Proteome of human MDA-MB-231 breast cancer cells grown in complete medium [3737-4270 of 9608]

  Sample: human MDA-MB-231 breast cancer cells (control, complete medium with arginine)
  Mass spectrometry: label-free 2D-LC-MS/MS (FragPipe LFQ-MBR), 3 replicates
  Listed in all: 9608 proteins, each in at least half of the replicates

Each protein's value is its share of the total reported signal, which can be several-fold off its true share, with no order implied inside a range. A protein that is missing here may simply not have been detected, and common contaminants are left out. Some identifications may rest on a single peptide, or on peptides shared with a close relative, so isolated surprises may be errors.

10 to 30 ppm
Gene	Protein name
AAMDC	Mth938 domain-containing protein
ABCA3	Phospholipid-transporting ATPase ABCA3
ABCC4	ATP-binding cassette sub-family C member 4
ABCD1	ATP-binding cassette sub-family D member 1
ABHD8	Protein ABHD8
ABI2	Abl interactor 2
ABT1	Activator of basal transcription 1
ACP2	Lysosomal acid phosphatase
ACP6	Lysophosphatidic acid phosphatase type 6
ACSF2	Medium-chain acyl-CoA ligase ACSF2, mitochondrial
ADAM15	Disintegrin and metalloproteinase domain-containing protein 15
ADARB1	Double-stranded RNA-specific editase 1
AFG2A	ATPase family gene 2 protein homolog A
AFG2B	ATPase family gene 2 protein homolog B
AGAP3	Arf-GAP with GTPase, ANK repeat and PH domain-containing protein 3
AGL	Glycogen debranching enzyme
AGR2	Anterior gradient protein 2 homolog
AGRN	Agrin
AGTRAP	Type-1 angiotensin II receptor-associated protein
AKAP13	A-kinase anchor protein 13
ALDH6A1	Methylmalonate-semialdehyde/malonate-semialdehyde dehydrogenase [acylating], mitochondrial
AMOTL1	Angiomotin-like protein 1
AMOTL2	Angiomotin-like protein 2
ANAPC1	Anaphase-promoting complex subunit 1
ANAPC5	Anaphase-promoting complex subunit 5
ANKEF1	Ankyrin repeat and EF-hand domain-containing protein 1
ANKRD1	Ankyrin repeat domain-containing protein 1
ANKRD50	Ankyrin repeat domain-containing protein 50
ANKZF1	tRNA endonuclease ANKZF1
APPL2	DCC-interacting protein 13-beta
ARAP1	Arf-GAP with Rho-GAP domain, ANK repeat and PH domain-containing protein 1
ARFGEF1	Brefeldin A-inhibited guanine nucleotide-exchange protein 1
ARID2	AT-rich interactive domain-containing protein 2
ARL4C	ADP-ribosylation factor-like protein 4C
ARPIN	Arpin
ASCC2	Activating signal cointegrator 1 complex subunit 2
ASDURF	ASNSD1 upstream open reading frame protein
ASH2L	Set1/Ash2 histone methyltransferase complex subunit ASH2
ATG16L1	Autophagy-related protein 16-1
ATG9A	Autophagy-related protein 9A
ATP11B	Phospholipid-transporting ATPase IF
ATP5MF	ATP synthase F(0) complex subunit f, mitochondrial
ATP6AP2	Renin receptor
ATP6V1D	V-type proton ATPase subunit D
AVL9	Late secretory pathway protein AVL9 homolog
BAG5	BAG family molecular chaperone regulator 5
BAZ2A	Bromodomain adjacent to zinc finger domain protein 2A
BCAM	Basal cell adhesion molecule
BCL7C	B-cell CLL/lymphoma 7 protein family member C
BECN1	Beclin-1
BIN3	Bridging integrator 3
BLTP2	Bridge-like lipid transfer protein family member 2
BRD3	Bromodomain-containing protein 3
BUD13	BUD13 homolog
C19orf53	Leydig cell tumor 10 kDa protein homolog
C1orf122	Uncharacterized protein C1orf122
C2CD5	C2 domain-containing protein 5
C2orf49	Ashwin
C5orf24	UPF0461 protein C5orf24
CA8	Carbonic anhydrase-related protein
CAAP1	Caspase activity and apoptosis inhibitor 1
CAMK1	Calcium/calmodulin-dependent protein kinase type 1
CAMSAP2	Calmodulin-regulated spectrin-associated protein 2
CASC3	Protein CASC3
CASP8	Caspase-8
CBX8	Chromobox protein homolog 8
CCDC127	Coiled-coil domain-containing protein 127
CCDC137	Coiled-coil domain-containing protein 137
CCDC25	Coiled-coil domain-containing protein 25
CCNDBP1	Cyclin-D1-binding protein 1
CCNH	Cyclin-H
CCNT1	Cyclin-T1
CCZ1B	Vacuolar fusion protein CCZ1 homolog B
CD40	Tumor necrosis factor receptor superfamily member 5
CDC42EP1	Cdc42 effector protein 1
CDCA8	Borealin
CDK5	Cyclin-dependent kinase 5
CDKAL1	Threonylcarbamoyladenosine tRNA methylthiotransferase
CDYL	Chromodomain Y-like protein
CEMIP2	Cell surface hyaluronidase CEMIP2
CENPB	Major centromere autoantigen B
CEP55	Centrosomal protein of 55 kDa
CEP97	Centrosomal protein of 97 kDa
CETN3	Centrin-3
CFAP36	Cilia- and flagella-associated protein 36
CHD2	Chromodomain-helicase-DNA-binding protein 2
CHML	Rab proteins geranylgeranyltransferase component A 2
CHMP4A	Charged multivesicular body protein 4a
CHMP7	Charged multivesicular body protein 7
CIAO2A	Cytosolic iron-sulfur assembly component 2A
CIT	Citron Rho-interacting kinase
CMTR1	Cap-specific mRNA (nucleoside-2'-O-)-methyltransferase 1
CNIH4	Protein cornichon homolog 4
COG3	Conserved oligomeric Golgi complex subunit 3
COG6	Conserved oligomeric Golgi complex subunit 6
COG7	Conserved oligomeric Golgi complex subunit 7
COG8	Conserved oligomeric Golgi complex subunit 8
COIL	Coilin
COMMD1	COMM domain-containing protein 1
COMMD2	COMM domain-containing protein 2
COMMD3	COMM domain-containing protein 3
COMMD4	COMM domain-containing protein 4
COMMD5	COMM domain-containing protein 5
COMMD8	COMM domain-containing protein 8
COX7B	Cytochrome c oxidase subunit 7B, mitochondrial
CPSF4	Cleavage and polyadenylation specificity factor subunit 4
CRYZL1	Quinone oxidoreductase-like protein 1
CSNK1D	Casein kinase I isoform delta
CTAGE15	cTAGE family member 15
CTPS2	CTP synthase 2
CTSH	Pro-cathepsin H
CTTNBP2NL	CTTNBP2 N-terminal-like protein
CTU1	Cytoplasmic tRNA 2-thiolation protein 1
CTU2	Cytoplasmic tRNA 2-thiolation protein 2
CUTC	Copper homeostasis protein cutC homolog
CYBC1	Cytochrome b-245 chaperone 1
CYP20A1	Cytochrome P450 20A1
DAB2	Disabled homolog 2
DBR1	Lariat debranching enzyme
DBT	Lipoamide acyltransferase component of branched-chain alpha-keto acid dehydrogenase complex, mitochondrial
DCAF16	DDB1- and CUL4-associated factor 16
DEF6	Differentially expressed in FDCP 6 homolog
DHRS4	Dehydrogenase/reductase SDR family member 4
DHTKD1	2-oxoadipate dehydrogenase complex component E1
DHX34	Probable ATP-dependent RNA helicase DHX34
DHX37	Probable ATP-dependent RNA helicase DHX37
DLGAP5	Disks large-associated protein 5
DNAJC1	DnaJ homolog subfamily C member 1
DNM1	Dynamin-1
DPH5	Diphthine methyl ester synthase
DSN1	Kinetochore-associated protein DSN1 homolog
DUS1L	tRNA-dihydrouridine(16/17) synthase [NAD(P)(+)]-like
DUSP23	Dual specificity protein phosphatase 23
DYNC2H1	Cytoplasmic dynein 2 heavy chain 1
DYNLT3	Dynein light chain Tctex-type 3
ECT2	Protein ECT2
EDC3	Enhancer of mRNA-decapping protein 3
EEF1A2	Elongation factor 1-alpha 2
EFR3A	Protein EFR3 homolog A
ELOVL1	Very long chain fatty acid elongase 1
ENDOD1	Endonuclease domain-containing 1 protein
ENST00000242770.5	
ENST00000254636.5	
ENST00000271583.3	
ENST00000299543.7	
ENST00000302054.3	
ENST00000304527.4	
ENST00000308559.7	
ENST00000312932.9	
ENST00000317168.6	
ENST00000322911.6	
ENST00000324228.2	
ENST00000335891.5	
ENST00000339416.2	
ENST00000350638.5	
ENST00000357304.4	
ENST00000359461.6	
ENST00000360469.5	
ENST00000366539.1	
ENST00000368240.2	
ENST00000371121.3	
ENST00000372410.3	
ENST00000375245.4	
ENST00000389652.5	
ENST00000393287.5	
ENST00000395059.2	
ENST00000395474.3	
ENST00000402182.3	
ENST00000407823.3	
ENST00000448150.3	
ENST00000448525.1	
ENST00000457030.1	
ENST00000467148.1	
ENST00000529208.1	
ENST00000537379.1	
ENST00000542441.2	
ENST00000589119.1	
ENST00000609375.1	
EPDR1	Mammalian ependymin-related protein 1
EPN2	Epsin-2
ERC1	ELKS/Rab6-interacting/CAST family member 1
ERCC6L	DNA excision repair protein ERCC-6-like
EVPL	Envoplakin
EXOC6	Exocyst complex component 6
EZH2	Histone-lysine N-methyltransferase EZH2
FADD	FAS-associated death domain protein
FAHD1	Oxaloacetate tautomerase FAHD1, mitochondrial
FAM120C	Constitutive coactivator of PPAR-gamma-like protein 2
FAM32A	Protein FAM32A
FAR1	Fatty acyl-CoA reductase 1
FASTKD5	FAST kinase domain-containing protein 5, mitochondrial
FBRSL1	Fibrosin-1-like protein
FBXO22	F-box only protein 22
FCHO2	F-BAR domain only protein 2
FDX1	Adrenodoxin, mitochondrial
FERMT3	Fermitin family homolog 3
FHIP2A	FHF complex subunit HOOK interacting protein 2A
FKBP15	FK506-binding protein 15
FLAD1	FAD synthase
FMNL2	Formin-like protein 2
FMNL3	Formin-like protein 3
FNDC3A	Fibronectin type-III domain-containing protein 3A
FOSL2	Fos-related antigen 2
FOXA2	Hepatocyte nuclear factor 3-beta
FRMD6	FERM domain-containing protein 6
FTSJ1	tRNA (cytidine(32)/guanosine(34)-2'-O)-methyltransferase
FXN	Frataxin, mitochondrial
GAMT	Guanidinoacetate N-methyltransferase
GAS6	Growth arrest-specific protein 6
GCSH	Glycine cleavage system H protein, mitochondrial
GFER	FAD-linked sulfhydryl oxidase ALR
GGPS1	Geranylgeranyl pyrophosphate synthase
GGT5	Glutathione hydrolase 5 proenzyme
GHDC	GH3 domain-containing protein
GID8	Glucose-induced degradation protein 8 homolog
GIT2	ARF GTPase-activating protein GIT2
GNAQ	Guanine nucleotide-binding protein G(q) subunit alpha
GOLGA5	Golgin subfamily A member 5
GRB10	Growth factor receptor-bound protein 10
GSTCD	Glutathione S-transferase C-terminal domain-containing protein
GTF2E2	Transcription initiation factor IIE subunit beta
GTF2H1	General transcription factor IIH subunit 1
GTF2H4	General transcription factor IIH subunit 4
GTF3C1	General transcription factor 3C polypeptide 1
GTF3C5	General transcription factor 3C polypeptide 5
GTPBP2	GTP-binding protein 2
GUSB	Beta-glucuronidase
HAUS3	HAUS augmin-like complex subunit 3
HAUS4	HAUS augmin-like complex subunit 4
HAUS6	HAUS augmin-like complex subunit 6
HDAC6	Protein deacetylase HDAC6
HEATR6	HEAT repeat-containing protein 6
HECTD1	E3 ubiquitin-protein ligase HECTD1
HERC2	E3 ubiquitin-protein ligase HERC2
HERC5	E3 ISG15--protein ligase HERC5
HGH1	Protein HGH1 homolog
HINT3	Adenosine 5'-monophosphoramidase HINT3
HIP1	Huntingtin-interacting protein 1
HNMT	Histamine N-methyltransferase
HOMER3	Homer protein homolog 3
HPF1	Histone PARylation factor 1
HS2ST1	Heparan sulfate 2-O-sulfotransferase 1
HSPA13	Heat shock 70 kDa protein 13
HSPB8	Heat shock protein beta-8
HTT	Huntingtin
IBA57	Iron-sulfur cluster assembly factor IBA57, mitochondrial
INPP1	Inositol polyphosphate 1-phosphatase
INTS14	Integrator complex subunit 14
INTS2	Integrator complex subunit 2
IQSEC2	IQ motif and SEC7 domain-containing protein 2
IRAK1	Interleukin-1 receptor-associated kinase 1
IRF2	Interferon regulatory factor 2
ITGA1	Integrin alpha-1
ITGB2	Integrin beta-2
ITSN2	Intersectin-2
KAT7	Histone acetyltransferase KAT7
KATNA1	Katanin p60 ATPase-containing subunit A1
KATNB1	Katanin p80 WD40 repeat-containing subunit B1
KCTD12	BTB/POZ domain-containing protein KCTD12
KCTD5	BTB/POZ domain-containing protein KCTD5
KHDC4	KH homology domain-containing protein 4
KIAA1143	Uncharacterized protein KIAA1143
KIF20B	Kinesin-like protein KIF20B
KIF22	Kinesin-like protein KIF22
KIF3B	Kinesin-like protein KIF3B
KIFC1	Kinesin-like protein KIFC1
KIN	DNA/RNA-binding protein KIN17
KNOP1	Lysine-rich nucleolar protein 1
KRAS	GTPase KRas
L2HGDH	L-2-hydroxyglutarate dehydrogenase, mitochondrial
LAMA5	Laminin subunit alpha-5
LANCL2	LanC-like protein 2
LCMT1	Leucine carboxyl methyltransferase 1
LIG4	DNA ligase 4
LRRC57	Leucine-rich repeat-containing protein 57
LRWD1	Leucine-rich repeat and WD repeat-containing protein 1
LTV1	Protein LTV1 homolog
LYRM1	LYR motif-containing protein 1
MADD	MAP kinase-activating death domain protein
MAOA	Amine oxidase [flavin-containing] A
MAPK13	Mitogen-activated protein kinase 13
MAX	Protein max
MBD5	Methyl-CpG-binding domain protein 5
MBNL2	Muscleblind-like protein 2
MBP	Myelin basic protein
MCUR1	Mitochondrial calcium uniporter regulator 1
MED1	Mediator of RNA polymerase II transcription subunit 1
MED18	Mediator of RNA polymerase II transcription subunit 18
MED23	Mediator of RNA polymerase II transcription subunit 23
MED27	Mediator of RNA polymerase II transcription subunit 27
MED30	Mediator of RNA polymerase II transcription subunit 30
MED8	Mediator of RNA polymerase II transcription subunit 8
METTL14	N(6)-adenosine-methyltransferase non-catalytic subunit METTL14
METTL16	RNA N(6)-adenosine-methyltransferase METTL16
METTL2B	tRNA N(3)-cytidine methyltransferase METTL2B
METTL5	rRNA N(6)-adenosine-methyltransferase METTL5
MFSD10	Major facilitator superfamily domain-containing protein 10
MGAT1	Alpha-1,3-mannosyl-glycoprotein 2-beta-N-acetylglucosaminyltransferase
MGAT2	Alpha-1,6-mannosyl-glycoprotein 2-beta-N-acetylglucosaminyltransferase
MICU1	Calcium uptake protein 1, mitochondrial
MIDEAS	Mitotic deacetylase-associated SANT domain protein
MIPEP	Mitochondrial intermediate peptidase
MISP	Mitotic interactor and substrate of PLK1
MLF2	Myeloid leukemia factor 2
MMUT	Methylmalonyl-CoA mutase, mitochondrial
MOB3A	MOB kinase activator 3A
MOCS3	Adenylyltransferase and sulfurtransferase MOCS3
MORF4L1	Mortality factor 4-like protein 1
MOSPD2	Motile sperm domain-containing protein 2
MPHOSPH8	M-phase phosphoprotein 8
MRPL14	Large ribosomal subunit protein uL14m
MRPL32	Large ribosomal subunit protein bL32m
MSI2	RNA-binding protein Musashi homolog 2
MSRA	Mitochondrial peptide methionine sulfoxide reductase
MSRB3	Methionine-R-sulfoxide reductase B3
MTMR1	Phosphatidylinositol-3-phosphate phosphatase MTMR1
MYO1D	Unconventional myosin-Id
MYO1E	Unconventional myosin-Ie
MYO9B	Unconventional myosin-IXb
NAA16	N-alpha-acetyltransferase 16, NatA auxiliary subunit
NAA30	N-alpha-acetyltransferase 30
NADSYN1	Glutamine-dependent NAD(+) synthetase
NAGA	Alpha-N-acetylgalactosaminidase
NANP	N-acylneuraminate-9-phosphatase
NARS2	Asparaginyl-tRNA synthetase
NDE1	Nuclear distribution protein nudE homolog 1
NEDD1	Protein NEDD1
NIPSNAP3A	Protein NipSnap homolog 3A
NLRP1	NACHT, LRR and PYD domains-containing protein 1
NMNAT1	Nicotinamide/nicotinic acid mononucleotide adenylyltransferase 1
NOL8	Nucleolar protein 8
NR2C2	Nuclear receptor subfamily 2 group C member 2
NRF1	Nuclear respiratory factor 1
NRM	Nurim
NSL1	Kinetochore-associated protein NSL1 homolog
NSMCE3	Non-structural maintenance of chromosomes element 3 homolog
NSUN4	5-cytosine rRNA methyltransferase NSUN4
NT5DC3	5'-nucleotidase domain-containing protein 3
NUP43	Nucleoporin Nup43
OAS3	2'-5'-oligoadenylate synthase 3
OGFOD1	Prolyl 3-hydroxylase OGFOD1
ORC3	Origin recognition complex subunit 3
ORC5	Origin recognition complex subunit 5
ORMDL2	ORM1-like protein 2
OS9	Protein OS-9
OSBPL10	Oxysterol-binding protein-related protein 10
OSTF1	Osteoclast-stimulating factor 1
PAAF1	Proteasomal ATPase-associated factor 1
PARD3	Partitioning defective 3 homolog
PARD6B	Partitioning defective 6 homolog beta
PARP2	Poly [ADP-ribose] polymerase 2
PAXBP1	PAX3- and PAX7-binding protein 1
PBXIP1	Pre-B-cell leukemia transcription factor-interacting protein 1
PCIF1	mRNA (2'-O-methyladenosine-N(6)-)-methyltransferase
PDLIM2	PDZ and LIM domain protein 2
PDLIM3	PDZ and LIM domain protein 3
PEX16	Peroxisomal membrane protein PEX16
PEX3	Peroxisomal biogenesis factor 3
PHKB	Phosphorylase b kinase regulatory subunit beta
PI4KA	Phosphatidylinositol 4-kinase alpha
PIKFYVE	1-phosphatidylinositol 3-phosphate 5-kinase
PIP4K2C	Phosphatidylinositol 5-phosphate 4-kinase type-2 gamma
PKP3	Plakophilin-3
PLCD3	1-phosphatidylinositol 4,5-bisphosphate phosphodiesterase delta-3
PLCL1	Inactive phospholipase C-like protein 1
PNPLA2	Patatin-like phospholipase domain-containing protein 2
POLB	DNA polymerase beta
POLD3	DNA polymerase delta subunit 3
POLE4	DNA polymerase epsilon subunit 4
POLR2D	DNA-directed RNA polymerase II subunit RPB4
POLR3B	DNA-directed RNA polymerase III subunit RPC2
POLR3C	DNA-directed RNA polymerase III subunit RPC3
POM121	Nuclear envelope pore membrane protein POM 121
POMT1	Protein O-mannosyl-transferase 1
POP4	Ribonuclease P protein subunit p29
PPOX	Protoporphyrinogen oxidase
PPP1R11	E3 ubiquitin-protein ligase PPP1R11
PPP1R21	Protein phosphatase 1 regulatory subunit 21
PPP2R5A	Serine/threonine-protein phosphatase 2A 56 kDa regulatory subunit alpha isoform
PRC1	Protein regulator of cytokinesis 1
PRX	Periaxin
PSMB10	Proteasome subunit beta type-10
PTK7	Inactive tyrosine-protein kinase 7
PTPMT1	Phosphatidylglycerophosphatase and protein-tyrosine phosphatase 1
RAB4A	Ras-related protein Rab-4A
RANBP9	Ran-binding protein 9
RAP2B	Ras-related protein Rap-2b
RARS2	Probable arginine--tRNA ligase, mitochondrial
RBCK1	RanBP-type and C3HC4-type zinc finger-containing protein 1
RBM42	RNA-binding protein 42
RCOR1	REST corepressor 1
RELL1	RELT-like protein 1
REPIN1	DNA-binding protein REPIN1
RFX1	MHC class II regulatory factor RFX1
RIF1	Telomere-associated protein RIF1
RILPL1	RILP-like protein 1
RIMOC1	RAB7A-interacting MON1-CCZ1 complex subunit 1
RIOK3	Serine/threonine-protein kinase RIO3
RIPK1	Receptor-interacting serine/threonine-protein kinase 1
RMC1	Regulator of MON1-CCZ1 complex
RNF113A	E3 ubiquitin-protein ligase RNF113A
RNF181	E3 ubiquitin-protein ligase RNF181
RNF2	E3 ubiquitin-protein ligase RING2
RNF214	RING finger protein 214
RNF7	RING-box protein 2
ROGDI	Protein rogdi homolog
RPA3	Replication protein A 14 kDa subunit
RPF1	Ribosome production factor 1
RPUSD3	Mitochondrial mRNA pseudouridine synthase RPUSD3
RRAGA	Ras-related GTP-binding protein A
RRAGC	Ras-related GTP-binding protein C
RRM2B	Ribonucleoside-diphosphate reductase subunit M2 B
RSF1	Remodeling and spacing factor 1
RUFY2	RUN and FYVE domain-containing protein 2
RUNX1	Runt-related transcription factor 1
RXRB	Retinoic acid receptor RXR-beta
SAP130	Histone deacetylase complex subunit SAP130
SCAF1	Splicing factor, arginine/serine-rich 19
SCAF11	Protein SCAF11
SCAF8	SR-related and CTD-associated factor 8
SCO2	Protein SCO2 homolog, mitochondrial
SDC4	Syndecan-4
SEPTIN8	Septin-8
SERINC3	Serine incorporator 3
SETD3	Actin-histidine N-methyltransferase
SFSWAP	Splicing factor, suppressor of white-apricot homolog
SFXN2	Sideroflexin-2
SGPP1	Sphingosine-1-phosphate phosphatase 1
SGTB	Small glutamine-rich tetratricopeptide repeat-containing protein beta
SH3BP4	SH3 domain-binding protein 4
SIRT5	NAD-dependent protein deacylase sirtuin-5, mitochondrial
SKA1	SKA complex subunit 1
SLC1A4	Neutral amino acid transporter A
SLC25A12	Electrogenic aspartate/glutamate antiporter SLC25A12, mitochondrial
SLC25A15	Mitochondrial ornithine transporter 1
SLC25A32	Solute carrier family 25 member 32
SLU7	Pre-mRNA-splicing factor SLU7
SMAD2	Mothers against decapentaplegic homolog 2
SMAP1	Stromal membrane-associated protein 1
SMC1B	Structural maintenance of chromosomes protein 1B
SMG8	Nonsense-mediated mRNA decay factor SMG8
SMG9	Nonsense-mediated mRNA decay factor SMG9
SMTN	Smoothelin
SMYD2	N-lysine methyltransferase SMYD2
SPRYD7	SPRY domain-containing protein 7
SRFBP1	Serum response factor-binding protein 1
STAG1	Cohesin subunit SA-1
STAM2	Signal transducing adapter molecule 2
STAT2	Signal transducer and activator of transcription 2
STK3	Serine/threonine-protein kinase 3
STX17	Syntaxin-17
STX18	Syntaxin-18
SUGP1	SURP and G-patch domain-containing protein 1
SYF2	Pre-mRNA-splicing factor SYF2
TACSTD2	Tumor-associated calcium signal transducer 2
TAF10	Transcription initiation factor TFIID subunit 10
TAF7	Transcription initiation factor TFIID subunit 7
TANK	TRAF family member-associated NF-kappa-B activator
TAP1	Antigen peptide transporter 1
TBC1D10A	TBC1 domain family member 10A
TBC1D24	TBC1 domain family member 24
TBC1D9B	TBC1 domain family member 9B
TCEAL3	Transcription elongation factor A protein-like 3
TCEAL4	Transcription elongation factor A protein-like 4
TDP2	Tyrosyl-DNA phosphodiesterase 2
TDRP	Testis development-related protein
TELO2	Telomere length regulation protein TEL2 homolog
TERF2	Telomeric repeat-binding factor 2
TFCP2	Alpha-globin transcription factor CP2
TFE3	Transcription factor E3
THG1L	Probable tRNA(His) guanylyltransferase
THNSL1	Threonine synthase-like 1
TIMM21	Mitochondrial import inner membrane translocase subunit Tim21
TIMP1	Metalloproteinase inhibitor 1
TIMP2	Metalloproteinase inhibitor 2
TJAP1	Tight junction-associated protein 1
TLK2	Serine/threonine-protein kinase tousled-like 2
TMBIM1	Protein lifeguard 3
TMEM167A	Protein kish-A
TMEM209	Transmembrane protein 209
TMUB1	Transmembrane and ubiquitin-like domain-containing protein 1
TNS4	Tensin-4
TOM1L2	TOM1-like protein 2
TP53I3	Quinone oxidoreductase PIG3
TPCN1	Two pore channel protein 1
TRABD	TraB domain-containing protein
TRAF6	TNF receptor-associated factor 6
TRAPPC5	Trafficking protein particle complex subunit 5
TRMT2A	tRNA (uracil-5-)-methyltransferase homolog A
TSC22D1	TSC22 domain family protein 1
TTC13	Tetratricopeptide repeat protein 13
TUBGCP6	Gamma-tubulin complex component 6
TUSC3	Dolichyl-diphosphooligosaccharide--protein glycosyltransferase subunit TUSC3
UBAC1	Ubiquitin-associated domain-containing protein 1
UBE2C	Ubiquitin-conjugating enzyme E2 C
UBE2D4	Ubiquitin-conjugating enzyme E2 D4
UBE2H	Ubiquitin-conjugating enzyme E2 H
UBFD1	Ubiquitin domain-containing protein UBFD1
UBR1	E3 ubiquitin-protein ligase UBR1
UBR2	E3 ubiquitin-protein ligase UBR2
UCKL1	Uridine-cytidine kinase-like 1
UGGT2	UDP-glucose:glycoprotein glucosyltransferase 2
UNG	Uracil-DNA glycosylase
UPF2	Regulator of nonsense transcripts 2
UPF3B	Regulator of nonsense transcripts 3B
USE1	Vesicle transport protein USE1
USP36	Ubiquitin carboxyl-terminal hydrolase 36
USP48	Ubiquitin carboxyl-terminal hydrolase 48
UVRAG	UV radiation resistance-associated gene protein
VCPKMT	Protein N-lysine methyltransferase METTL21D
VIPAS39	Spermatogenesis-defective protein 39 homolog
VPS13C	Intermembrane lipid transfer protein VPS13C
VPS16	Vacuolar protein sorting-associated protein 16 homolog
VPS26B	Vacuolar protein sorting-associated protein 26B
VPS33A	Vacuolar protein sorting-associated protein 33A
WAC	WW domain-containing adapter protein with coiled-coil
WASF1	Actin-binding protein WASF1
WBP4	WW domain-binding protein 4
WDR13	WD repeat-containing protein 13
WDR37	WD repeat-containing protein 37
WDR62	WD repeat-containing protein 62
WDR70	WD repeat-containing protein 70
XRN1	5'-3' exoribonuclease 1
YIPF3	Protein YIPF3
YIPF5	Protein YIPF5
YRDC	Threonylcarbamoyl-AMP synthase
ZC3H7A	Zinc finger CCCH domain-containing protein 7A
ZFAND6	AN1-type zinc finger protein 6
ZFYVE19	Abscission/NoCut checkpoint regulator
ZGPAT	Zinc finger CCCH-type with G patch domain-containing protein
ZMYND11	Zinc finger MYND domain-containing protein 11
ZNF330	Zinc finger protein 330
ZNF687	Zinc finger protein 687
ZNHIT2	Zinc finger HIT domain-containing protein 2